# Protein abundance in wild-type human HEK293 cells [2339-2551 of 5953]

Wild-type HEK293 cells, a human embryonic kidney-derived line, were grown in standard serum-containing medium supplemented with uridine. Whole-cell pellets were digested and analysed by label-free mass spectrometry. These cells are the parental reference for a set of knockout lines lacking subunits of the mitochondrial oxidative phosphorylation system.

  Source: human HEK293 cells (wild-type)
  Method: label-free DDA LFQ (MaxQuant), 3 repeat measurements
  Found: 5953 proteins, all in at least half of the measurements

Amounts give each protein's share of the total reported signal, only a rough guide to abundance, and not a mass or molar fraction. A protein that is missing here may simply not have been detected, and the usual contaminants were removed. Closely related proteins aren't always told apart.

| gene name | share (ppm) | seen in |
| --- | --- | --- |
| CDC73 | 54 | 3/3 |
| MSH2 | 54 | 3/3 |
| MGME1 | 54 | 3/3 |
| KDM5C | 54 | 3/3 |
| GMPPB | 54 | 3/3 |
| MRPL54 | 54 | 3/3 |
| PPID | 54 | 3/3 |
| MRPL1 | 54 | 3/3 |
| UBL5 | 54 | 3/3 |
| EXOSC9 | 54 | 3/3 |
| NCAPD2 | 54 | 3/3 |
| BCKDHA | 54 | 3/3 |
| RHOT1 | 54 | 3/3 |
| RCL1 | 53 | 3/3 |
| ACYP1 | 53 | 3/3 |
| COTL1 | 53 | 3/3 |
| UBE2O | 53 | 3/3 |
| CHCHD6 | 53 | 3/3 |
| ABCB7 | 53 | 3/3 |
| PRAF2 | 53 | 3/3 |
| ZC3H11A | 53 | 3/3 |
| BRD4 | 53 | 3/3 |
| PPP1R10 | 53 | 3/3 |
| CEPT1 | 53 | 3/3 |
| PSMD9 | 53 | 3/3 |
| UQCC1 | 53 | 3/3 |
| DMAC2 | 53 | 3/3 |
| MTPAP | 53 | 3/3 |
| ZNF687 | 53 | 3/3 |
| CLASP1 | 53 | 3/3 |
| TOR1AIP2 | 53 | 3/3 |
| BRWD1 | 53 | 2/3 |
| IBA57 | 53 | 3/3 |
| LEMD2 | 53 | 3/3 |
| LIN28B | 53 | 3/3 |
| MRPS33 | 53 | 3/3 |
| PACSIN3 | 53 | 3/3 |
| VKORC1L1 | 53 | 3/3 |
| PRPF38A | 53 | 3/3 |
| PBRM1 | 53 | 3/3 |
| XAB2 | 53 | 3/3 |
| RRP7A | 53 | 3/3 |
| NUBP1 | 53 | 3/3 |
| EIF4E2 | 53 | 3/3 |
| VAMP7 | 53 | 3/3 |
| ACOT9 | 53 | 3/3 |
| CARS1 | 52 | 3/3 |
| POLR1A | 52 | 3/3 |
| PPP4C | 52 | 3/3 |
| SCPEP1 | 52 | 3/3 |
| NCBP2 | 52 | 3/3 |
| LEO1 | 52 | 3/3 |
| GEMIN2 | 52 | 3/3 |
| CRTAP | 52 | 3/3 |
| CDK11B/CDK11A | 52 | 3/3 |
| MMS19 | 52 | 3/3 |
| RAB5B | 52 | 3/3 |
| LACTB2 | 52 | 3/3 |
| CTNNAL1 | 52 | 3/3 |
| GTF3C5 | 52 | 3/3 |
| SPG21 | 52 | 3/3 |
| COQ3 | 52 | 3/3 |
| RRP8 | 52 | 3/3 |
| KCTD12 | 52 | 3/3 |
| TPX2 | 52 | 3/3 |
| STRN | 52 | 3/3 |
| SYNE2 | 51 | 3/3 |
| FTO | 51 | 3/3 |
| PIH1D1 | 51 | 3/3 |
| COQ5 | 51 | 3/3 |
| DYNLT1 | 51 | 3/3 |
| CYB5R1 | 51 | 3/3 |
| IPO9 | 51 | 3/3 |
| ACSL4 | 51 | 3/3 |
| KDSR | 51 | 3/3 |
| PURA | 51 | 3/3 |
| CSTF1 | 51 | 3/3 |
| MIA3 | 51 | 3/3 |
| GNA11 | 51 | 3/3 |
| RAVER1 | 51 | 3/3 |
| RAB5A | 51 | 3/3 |
| VMP1 | 51 | 3/3 |
| UBA3 | 51 | 3/3 |
| ME1 | 51 | 3/3 |
| ITM2B | 51 | 3/3 |
| UTP20 | 51 | 3/3 |
| P3H1 | 51 | 3/3 |
| WNK1 | 51 | 3/3 |
| SRPRA | 51 | 3/3 |
| SLC39A14 | 51 | 3/3 |
| PLIN3 | 51 | 3/3 |
| YTHDF3 | 51 | 3/3 |
| TIPRL | 51 | 3/3 |
| AIF1L | 51 | 3/3 |
| RWDD1 | 51 | 3/3 |
| CDK2 | 51 | 3/3 |
| LIPA | 51 | 3/3 |
| PLBD2 | 51 | 3/3 |
| MTARC1 | 50 | 3/3 |
| TEX10 | 50 | 3/3 |
| BLOC1S2 | 50 | 3/3 |
| TXLNG | 50 | 3/3 |
| CTR9 | 50 | 3/3 |
| ENOPH1 | 50 | 3/3 |
| TBC1D15 | 50 | 3/3 |
| CSNK2A2 | 50 | 3/3 |
| IWS1 | 50 | 3/3 |
| BPNT1 | 50 | 3/3 |
| STEEP1 | 50 | 3/3 |
| RSF1 | 50 | 3/3 |
| NUP188 | 50 | 3/3 |
| FAF1 | 50 | 3/3 |
| KRAS | 50 | 3/3 |
| DOCK11 | 50 | 2/3 |
| GARRE1 | 50 | 2/3 |
| GYG1 | 50 | 3/3 |
| LSR | 50 | 3/3 |
| IER3IP1 | 49 | 3/3 |
| PPP1R12A | 49 | 3/3 |
| ABI1 | 49 | 3/3 |
| CELF2 | 49 | 3/3 |
| UBQLN2 | 49 | 3/3 |
| SERINC1 | 49 | 3/3 |
| GATAD2A | 49 | 3/3 |
| NT5DC2 | 49 | 3/3 |
| FADS2 | 49 | 3/3 |
| SMARCD2 | 49 | 3/3 |
| ARID1A | 49 | 3/3 |
| CBFB | 49 | 3/3 |
| RP2 | 49 | 3/3 |
| GSTM3 | 49 | 3/3 |
| AFDN | 49 | 3/3 |
| CD2BP2 | 49 | 3/3 |
| CKS1B | 49 | 3/3 |
| RNMT | 49 | 3/3 |
| MPHOSPH6 | 49 | 3/3 |
| ATP6V1H | 49 | 3/3 |
| NCAPG | 49 | 3/3 |
| ZNRD2 | 49 | 3/3 |
| NCBP3 | 49 | 3/3 |
| TIA1 | 49 | 3/3 |
| RBMS1 | 49 | 3/3 |
| AMOT | 49 | 3/3 |
| EDC3 | 49 | 3/3 |
| LPCAT1 | 49 | 3/3 |
| ABT1 | 49 | 3/3 |
| GPHN | 49 | 3/3 |
| POLR1E | 49 | 3/3 |
| DVL2 | 49 | 3/3 |
| PAF1 | 49 | 3/3 |
| DIMT1 | 48 | 3/3 |
| FAM98A | 48 | 3/3 |
| ACTR1B | 48 | 3/3 |
| NKAP | 48 | 3/3 |
| DNAJA4 | 48 | 2/3 |
| ZC3HAV1 | 48 | 3/3 |
| SPAG7 | 48 | 3/3 |
| GOLIM4 | 48 | 3/3 |
| RPAP3 | 48 | 3/3 |
| LRRC40 | 48 | 3/3 |
| BRWD3 | 48 | 2/3 |
| YRDC | 48 | 3/3 |
| TMTC3 | 48 | 3/3 |
| IMPDH1 | 48 | 3/3 |
| LIG1 | 48 | 3/3 |
| KLC1 | 48 | 3/3 |
| TRIP12 | 48 | 3/3 |
| ANKHD1 | 48 | 3/3 |
| WDR5 | 48 | 3/3 |
| NEU1 | 48 | 3/3 |
| VASP | 48 | 3/3 |
| USP9Y | 48 | 2/3 |
| GOLGA3 | 48 | 3/3 |
| PDE12 | 48 | 3/3 |
| GOSR1 | 48 | 3/3 |
| UFD1 | 48 | 3/3 |
| TMEM65 | 48 | 3/3 |
| FAT3 | 48 | 2/3 |
| TMEM30A | 48 | 3/3 |
| AAMP | 48 | 3/3 |
| HMGN5 | 48 | 3/3 |
| ENPP1 | 48 | 3/3 |
| PDXK | 48 | 3/3 |
| ANXA1 | 48 | 3/3 |
| HBS1L | 47 | 3/3 |
| AGFG1 | 47 | 3/3 |
| CTNNA2 | 47 | 3/3 |
| EXOSC1 | 47 | 3/3 |
| COQ7 | 47 | 3/3 |
| PDCD10 | 47 | 3/3 |
| SCRN1 | 47 | 3/3 |
| POLR2G | 47 | 3/3 |
| VPS16 | 47 | 3/3 |
| HEXIM1 | 47 | 3/3 |
| ERCC1 | 47 | 3/3 |
| DNPEP | 47 | 3/3 |
| SCAMP4 | 47 | 3/3 |
| SNX6 | 47 | 3/3 |
| PEG10 | 47 | 3/3 |
| POLR3K | 47 | 2/3 |
| MAOA | 47 | 3/3 |
| TXNL4A | 47 | 3/3 |
| GRAMD1A | 47 | 3/3 |
| LUC7L | 47 | 3/3 |
| CYBA | 47 | 3/3 |
| GLUL | 47 | 3/3 |
| RAB23 | 47 | 3/3 |
| EIF2B2 | 47 | 3/3 |
| DNAJC2 | 47 | 3/3 |
| PROX1 | 46 | 3/3 |
| DNAJB12 | 46 | 3/3 |
| PIGK | 46 | 3/3 |
| NCOA5 | 46 | 3/3 |